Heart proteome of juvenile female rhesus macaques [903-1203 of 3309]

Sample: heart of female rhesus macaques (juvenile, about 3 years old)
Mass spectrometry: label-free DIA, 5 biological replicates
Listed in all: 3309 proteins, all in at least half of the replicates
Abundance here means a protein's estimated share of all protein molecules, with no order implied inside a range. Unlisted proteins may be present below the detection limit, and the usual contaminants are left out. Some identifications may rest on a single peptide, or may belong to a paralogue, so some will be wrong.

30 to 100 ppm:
Id	Accession	Protein name
A0A1D5Q4S6	A0A1D5Q4S6	
A0A1D5Q690	A0A1D5Q690	
A0A1D5Q6M3	A0A1D5Q6M3	
A0A1D5Q7M1	A0A1D5Q7M1	
A0A1D5Q7X4	A0A1D5Q7X4	
A0A1D5Q9Z0	A0A1D5Q9Z0	
A0A1D5QA62	A0A1D5QA62	
A0A1D5QEX5	A0A1D5QEX5	
A0A1D5QF55	A0A1D5QF55	
A0A1D5QJ12	A0A1D5QJ12	
A0A1D5QKM8	A0A1D5QKM8	
A0A1D5QL29	A0A1D5QL29	
A0A1D5QMG1	A0A1D5QMG1	
A0A1D5QN55	A0A1D5QN55	
A0A1D5QP93	A0A1D5QP93	
A0A1D5QRL3	A0A1D5QRL3	
A0A1D5QSR4	A0A1D5QSR4	
A0A1D5QYM6	A0A1D5QYM6	
A0A1D5QZ96	A0A1D5QZ96	
A0A1D5R645	A0A1D5R645	
A0A1D5REH6	A0A1D5REH6	
ACOT11	A0A1D5Q0H6	Acyl-CoA thioesterase 11
ACTR1A	A0A1D5RHA9	Actin related protein 1A
ALDH3A1	A0A1D5QSR3	Aldehyde dehydrogenase
AMBP	F6UQI4	Protein AMBP
ANXA1	F7D2H1	Annexin
ANXA3	F6Z8Y2	Annexin
APOC2	G7NMB2	Apolipoprotein C-II
BANF1	F6T830	Barrier-to-autointegration factor
BZW2	F7HNR9	eIF5-mimic protein 1
C9	F7GRY2	Complement component C9
CA1	F7CLQ5	Carbonic anhydrase
CBR4	G7MSA6	3-oxoacyl-[acyl-carrier-protein] reductase
CCT2	F7GQC0	T-complex protein 1 subunit beta
CPT2	F6SJN6	Carnitine O-palmitoyltransferase 2, mitochondrial
CTNNA3	F7FBX6	Catenin alpha-3
DDAH2	F6SMQ4	DDAH family member 2, ADMA-independent
DDB1	G7ND21	DNA damage-binding protein 1
DHRS11	F6Y1E5	Dehydrogenase/reductase SDR family member 11
DMAC2L	A0A1D5R4H8	ATP synthase subunit s, mitochondrial
DNAJC11	F6RU29	DnaJ heat shock protein family (Hsp40) member C11
DYNLRB1	F7B1L6	Dynein light chain roadblock
ECI2	F7HIZ2	Delta(3)-Delta(2)-enoyl-CoA isomerase
EDF1	F7DDM7	Endothelial differentiation-related factor 1
EGK_00610	G7MGA2	Adenylyl cyclase-associated protein
EGK_06115	G7NCU2	Neuroblast differentiation-associated protein AHNAK
EGK_07364	G7NG13	Stomatin
EGK_08045	G7NHX5	Arachidonate 15-lipoxygenase
EGK_08894	G7NJA8	Beta-2-glycoprotein 1
EGK_10584	G7NNJ7	Small ribosomal subunit protein uS12m
EGK_12449	G7NPI8	DnaJ homolog subfamily A member 3, mitochondrial
EGK_13603	G7MP07	sn-1-specific diacylglycerol lipase ABHD11
EGK_14008	G7MM21	Mitochondrial-processing peptidase subunit beta
EGK_15144	F7ABF5	Small integral membrane protein 8
EGK_18389	G7MYU3	Acylphosphatase
EGK_18699	G7N0I9	Mitochondrial peptide methionine sulfoxide reductase
EGK_18884	G7MZ70	Ankyrin-1
EML5	F6Q7T2	EMAP like 5
F1D882	F1D882	Anti-quaternary epitope monoclonal antibody heavy chain
F6RXP9	F6RXP9	
F6S3E9	F6S3E9	
F6TME5	F6TME5	
F6Y0T1	F6Y0T1	
F6ZV06	F6ZV06	
F7F0H8	F7F0H8	
F7FNK7	F7FNK7	40S ribosomal protein S25
F7GKI2	F7GKI2	
F7H6A2	F7H6A2	
F7HI62	F7HI62	Microtubule-associated proteins 1A/1B light chain 3B
F7HS59	F7HS59	Uncharacterized protein
F7HTP1	F7HTP1	
FARSA	A0A1D5Q1V6	Phenylalanine--tRNA ligase alpha subunit
FBLN5	A0A1D5RJX9	Fibulin-5
FERMT2	G7MXX4	Fermitin family homolog 2 isoform 2
FKBP1A	F6XMD4	peptidylprolyl isomerase
FN3K	F6TWG7	protein-ribulosamine 3-kinase
GET3	A0A1D5QW63	Guided entry of tail-anchored proteins factor 3, ATPase
GFM1	F6UJH2	Elongation factor G, mitochondrial
GPT2	F7FK03	alanine transaminase
GSS	F7EMC7	Glutathione synthetase
GYS2	F7FTD2	Glycogen [starch] synthase
H9H523	H9H523	Ig-like domain-containing protein
HDHD2	H9EV26	Haloacid dehalogenase-like hydrolase domain-containing protein 2
HEXB	F7FNG8	Beta-hexosaminidase
HHATL	A0A1D5QWP5	Coiled-coil domain containing 13
HNRNPDL	F6QIA8	Heterogeneous nuclear ribonucleoprotein D-like
HNRNPL	F7AN89	Heteroous nuclear ribonucleoprotein L
I2CTI4	I2CTI4	
ISCA2	H9EW17	Iron-sulfur cluster assembly 2 homolog, mitochondrial
ITIH2	F7A9T8	Inter-alpha-trypsin inhibitor heavy chain 2
ITIH4	A0A1D5QYD0	Inter-alpha-trypsin inhibitor heavy chain 4
KARS	F6TVH1	Lysine--tRNA ligase
KLHL40	F7HRJ4	Kelch like family member 40
KNG1	A0A1D5RJ77	Kininogen 1
KPNB1	H9EP23	Importin subunit beta-1
LAMA4	F6PZI2	Laminin subunit alpha-4
LMAN2	F7FQ55	Lectin, mannose binding 2
LOC696134	A0A1D5QRZ8	Uncharacterized protein
LOC700544	F7DJT9	Coiled-coil domain-containing protein 162-like
M6PR	F7DKQ6	Cation-dependent mannose-6-phosphate receptor
MAP2K4	A0A1D5QAU9	Dual specificity mitogen-activated protein kinase kinase 4
MAP3K20	F7FLS9	Mitogen-activated protein kinase kinase kinase 20
MLIP	A0A1D5RE38	Muscular LMNA interacting protein
MRPL17	G7NE03	Large ribosomal subunit protein bL17m
MRPL38	F7DAW8	Large ribosomal subunit protein mL38
MRPL45	H9EXN4	Large ribosomal subunit protein mL45
MTCP1NB	F6QM91	Cx9C motif-containing protein 4
MYH14	F7BS31	Myosin heavy chain 14
NRAP	F7DA78	Nebulin-related-anchoring protein
PDK2	G7NHF8	Protein-serine/threonine kinase
PFDN2	F6V169	Prefoldin subunit 2
PGGT1B	F7ALE0	Geranylgeranyl transferase type-1 subunit beta
PMPCA	F7DRX8	Mitochondrial-processing peptidase subunit alpha
PSMA3	A0A1D5RHS9	Proteasome subunit alpha type
PSMA5	I0FTI7	Proteasome subunit alpha type
PSMA7	H9FXA8	Proteasome subunit alpha type
PTGES2	F7HPE9	Prostaglandin E synthase 2
PTGR2	A0A1D5QJB2	Prostaglandin reductase 2
PTMS	A0A1D5R9J3	Parathymosin
PTPRU	F6R5G4	Receptor-type tyrosine-protein phosphatase U
RPL23	A0A1D5R3G7	Large ribosomal subunit protein uL14
RPL27	F7GZ82	60S ribosomal protein L27
RPL4	F7C322	Large ribosomal subunit protein uL4
RPL7	F7DC09	Large ribosomal subunit protein uL30
RPL7A	F6ZCN6	60S ribosomal protein L7a
RPS16	F6T928	Small ribosomal subunit protein uS9
RPS19	F6YVX1	Small ribosomal subunit protein eS19
RPS8	F7DV33	40S ribosomal protein S8
SAA4	F6V9Q5	Serum amyloid A protein
SCP2	A0A1D5QEZ7	Sterol carrier protein 2
SERPINC1	A0N066	Antithrombin-III
SLC16A1	F7HQX2	Monocarboxylate transporter 1
SMTN	A0A1D5QSZ3	Smoothelin
SPTB	A0A1D5Q6B2	Spectrin beta chain
SRI	A0A1D5Q407	Sorcin
SYNGR2	F7EHS8	Synaptogyrin
SYPL1	F7B9I1	Synaptophysin like 1
TCAP	H9ERY7	Telethonin
TCP1	F6T4X7	T-complex protein 1 subunit alpha
TMX4	F7HDA1	Thioredoxin related transmembrane protein 4
TPM1	F7GV61	Tropomyosin 1
UBE2D3	F6USM1	E2 ubiquitin-conjugating enzyme
UBE2D4	F6PPG7	E2 ubiquitin-conjugating enzyme
UBE2M	F6Z6D4	NEDD8-conjugating enzyme UBC12
UBL5	H9YVU4	Ubiquitin-like protein 5
UBXN6	F6VEF6	UBX domain-containing protein 6
VAPB	F7ATW4	VAMP associated protein B and C
VMA21	F7FG76	Vacuolar ATPase assembly integral membrane protein VMA21
WFS1	F6Z3A4	Wolframin

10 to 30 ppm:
Id	Accession	Description
A0A0H4LDU5	A0A0H4LDU5	Immunglobulin light chain variable region
A0A1D5Q0F3	A0A1D5Q0F3	
A0A1D5Q1J8	A0A1D5Q1J8	
A0A1D5Q209	A0A1D5Q209	
A0A1D5Q4K0	A0A1D5Q4K0	
A0A1D5Q4N4	A0A1D5Q4N4	
A0A1D5Q5I4	A0A1D5Q5I4	
A0A1D5QBF8	A0A1D5QBF8	
A0A1D5QD84	A0A1D5QD84	
A0A1D5QF29	A0A1D5QF29	
A0A1D5QF56	A0A1D5QF56	
A0A1D5QGI9	A0A1D5QGI9	
A0A1D5QJG0	A0A1D5QJG0	
A0A1D5QLH8	A0A1D5QLH8	
A0A1D5QMK7	A0A1D5QMK7	
A0A1D5QU77	A0A1D5QU77	
A0A1D5QW71	A0A1D5QW71	
A0A1D5R289	A0A1D5R289	
A0A1D5R4Q7	A0A1D5R4Q7	
A0A1D5RBF7	A0A1D5RBF7	
A0A1D5RC94	A0A1D5RC94	
A0A1D5RDC1	A0A1D5RDC1	
ACTR3	H9FNE9	Actin-related protein 3
ALDH1B1	F7H5N9	aldehyde dehydrogenase (NAD(+))
ALDH1L1	A0A1D5QNH6	10-formyltetrahydrofolate dehydrogenase
ALDH7A1	H9FV16	Alpha-aminoadipic semialdehyde dehydrogenase
APMAP	G7N355	Adipocyte plasma membrane-associated protein
APOE	I2CYL7	Apolipoprotein E
ARPC4	F7GWC3	Actin-related protein 2/3 complex subunit 4
ATAD1	A0A1D5R0U6	Outer mitochondrial transmembrane helix translocase
BCAP31	F7ESN9	B-cell receptor-associated protein
C1orf69	H9F3M4	Putative transferase CAF17, mitochondrial
CALD1	F7H4L5	Caldesmon 1
CARHSP1	F7F6H6	Calcium-regulated heat-stable protein 1
CARS2	H9F349	Probable cysteine--tRNA ligase, mitochondrial
CCDC22	F7FCZ3	Coiled-coil domain-containing protein 22
CDK4	A0A1D5QJW2	Cyclin-dependent kinase 4
CLIC1	H9EMZ8	Chloride intracellular channel protein
COA1	F6RAG8	Cytochrome c oxidase assembly factor 1
COL18A1	A0A1D5RH46	Collagen type XVIII alpha 1 chain
COMT	F6QFW9	Catechol O-methyltransferase
COX19	F7EQM3	Cytochrome c oxidase assembly protein COX19
CPNE6	A0A1D5QDU4	Copine-6
CTSZ	G7N4B3	Cathepsin Z
CYB5B	A0A1D5QJT8	Cytochrome b5 type B
DDAH1	F7HB67	Dimethylarginine dimethylaminohydrolase 1
DDOST	A0A1D5QM14	Dolichyl-diphosphooligosaccharide--protein glycosyltransferase 48 kDa subunit
EGK_03077	G7N3Y0	E3 ubiquitin-protein ligase RBX1
EGK_04259	G7N5T5	Cytochrome c oxidase subunit
EGK_04310	G7N634	Density-regulated protein
EGK_04742	G7N8S7	Isocitrate dehydrogenase [NADP]
EGK_04889	G7N953	Nucleolin
EGK_08760	G7NIT9	Amine oxidase
EGK_09520	F6Z0B6	Gamma-soluble NSF attachment protein
EGK_10731	G7NMA7	Basal cell adhesion molecule
EGK_11058	G7NN76	NADP-retinol dehydrogenase
EGK_12173	G7MK02	Dynein light intermediate chain
EGK_14023	G7MM33	Nicotinamide phosphoribosyltransferase
EGK_14674	G7MRF5	Small ribosomal subunit protein mS40
EGK_16840	G7MUB0	Septin-type G domain-containing protein
EGK_17166	G7MU17	Clathrin light chain
EGK_17229	G7MUJ0	Calnexin
EGK_20887	F6TJH8	Lysosome-associated membrane glycoprotein 2
EGK_21465	G8F175	Large ribosomal subunit protein eL33
ENSA	A0A1D5QWW1	Alpha-endosulfine
ERP29	F6QVU7	Endoplasmic reticulum resident protein 29
ESYT1	A0A1D5QPB7	Extended synaptotagmin-1
F6QIG3	F6QIG3	
F6QUD5	F6QUD5	
F6SSZ5	F6SSZ5	
F6U6Z3	F6U6Z3	
F6W4Z5	F6W4Z5	
F6XR95	F6XR95	
F7AG60	F7AG60	
F7BPT8	F7BPT8	
F7DTM2	F7DTM2	
F7GMQ6	F7GMQ6	
F7HA44	F7HA44	
F7HMG3	F7HMG3	
FKBP3	A0A1D5RJL3	peptidylprolyl isomerase
FXR1	F6W8C6	RNA-binding protein FXR1
GAMT	H9EWR2	Guanidinoacetate N-methyltransferase
GAPDHS	F6Q1J4	Glyceraldehyde-3-phosphate dehydrogenase
GIMAP4	F6W7B1	GTPase, IMAP family member 4
GRSF1	F6X6F5	G-rich sequence factor 1
GSTM4	H9EYD9	Glutathione S-transferase
H9H2M7	H9H2M7	
HEBP1	F6UQB6	Heme-binding protein 1
HSPA2	G7MYA4	Heat shock-related 70 kDa protein 2
HTRA2	F6UNR7	Serine protease HTRA2, mitochondrial
ILK	A0A1D5R971	Scaffold protein ILK
ILVBL	F6YYE8	2-hydroxyacyl-CoA lyase 2
KLHL41	F7B388	Kelch-like protein 41
LETM1	A0A1D5QZE9	Mitochondrial proton/calcium exchanger protein
LMO7	F7BN97	LIM domain 7
LOC706087	F7HDP3	40S ribosomal protein S12
LOC717595	F6WSI0	Metaxin-1
LPCAT3	G7N5U7	Lysophospholipid acyltransferase 5
MAOB	F7D3H3	Amine oxidase
MRPL19	G7NAG1	Large ribosomal subunit protein bL19m
MRPL20	F7EZM8	Large ribosomal subunit protein bL20m
MRPL23	I0FU14	Large ribosomal subunit protein uL23m
MRPS28	F6Z4T0	Mitochondrial ribosomal protein S28
MYADM	G7NN51	Myeloid-associated differentiation marker
MYH11	A0A1D5R6W0	Myosin-11
MYH9	H9EU84	Myosin-9
MYL1	G7N8T7	Myosin light chain 1/3, skeletal muscle isoform
ND4	A0A088CEA3	NADH-ubiquinone oxidoreductase chain 4
NDUFAF3	F6VXY8	NADH dehydrogenase [ubiquinone] 1 alpha subcomplex assembly factor 3
NDUFV3	F7G588	NADH:ubiquinone oxidoreductase subunit V3
NIT1	F6V145	Deaminated glutathione amidase
NQO1	A0A1D5QSF4	NAD(P)H dehydrogenase [quinone] 1
OPLAH	F6XQF8	5-oxoprolinase, ATP-hydrolysing
PC	F6SC45	Pyruvate carboxylase
PDK3	A0A1D5Q6T5	Protein-serine/threonine kinase
PERM1	F6YHM9	PPARGC1 and ESRR induced regulator, muscle 1
PGLS	H9FSJ0	6-phosphogluconolactonase
PGRMC2	H9F5N4	Membrane-associated progesterone receptor component 2
PI4K2A	F7GG87	4-hydroxy-2-oxoglutarate aldolase, mitochondrial
PLIN5	F7HCW0	Perilipin
PRPF19	G7ND29	Pre-mRNA-processing factor 19
PSMC5	G7NJ84	26S proteasome regulatory subunit 8
PSMD2	F6R1X3	26S proteasome non-ATPase regulatory subunit 2
PSMD5	H9FXG7	26S proteasome non-ATPase regulatory subunit 5
RABGAP1L	F7G1K3	Rab GTPase-activating protein 1-like
RIT1	F6WZ38	small monomeric GTPase
RMDN1	A0A1D5RC37	Regulator of microtubule dynamics protein 1
RPL5	A0A1D5R2X3	Large ribosomal subunit protein uL18
RTRAF	F7E9I3	RNA transcription, translation and transport factor protein
S100A4	F7GDB8	Protein S100
SCFD1	F7CB41	Sec1 family domain-containing protein 1
SDR39U1	I2CY19	Epimerase family protein SDR39U1
SEPT7	H9YUE5	Septin
SERPINB1	A0A1D5RIS2	Leukocyte elastase inhibitor
SERPINF2	F7BTD3	Serpin family F member 2
SHMT2	A0A1D5RKP0	Serine hydroxymethyltransferase
SIRT5	G7MQR7	NAD-dependent protein deacylase sirtuin-5, mitochondrial
SLC25A24	F7H259	Mitochondrial adenyl nucleotide antiporter SLC25A24
SND1	G7MMA3	Staphylococcal nuclease domain-containing protein
SPR	F6YUE9	Sepiapterin reductase
SSR1	F6UGF5	Translocon-associated protein subunit alpha
STRIP1	F7GRI9	Striatin-interacting protein 1
TF	F7DHR8	Serotransferrin
TIMM21	F7FB39	Mitochondrial import inner membrane translocase subunit Tim21
TNXB	A0A1D5R8K4	Tenascin XB
TPD52L2	A0A1D5Q3P0	TPD52 like 2
TPPP	F6YD17	Tubulin polymerization-promoting protein
TXNDC17	A0A1D5RCZ3	Thioredoxin domain-containing protein 17
USP5	F7CT78	Ubiquitin carboxyl-terminal hydrolase
VAMP3	F6YMH2	Vesicle associated membrane protein 3
VAPA	H9EQZ5	Vesicle-associated membrane protein-associated protein A
VPS26A	H9EPD6	VPS26, retromer complex component A